Title: UGGT2 – UDP-glucose glycoprotein glucosyltransferase 2, Chlorocebus sabaeus

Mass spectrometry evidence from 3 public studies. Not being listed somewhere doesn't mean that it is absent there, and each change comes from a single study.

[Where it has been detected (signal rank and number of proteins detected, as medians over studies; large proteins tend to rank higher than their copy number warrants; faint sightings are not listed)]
- Vero E6 cells (Chlorocebus sabaeus with Severe acute respiratory syndrome coronavirus 2); no. 2800 of 6100 (1 study)
- Vero E6 cells; no. 2700 of 5100 (2 studies, 2700 to 2800)
- COS-7 cells; no. 3900 of 7900 (1 study)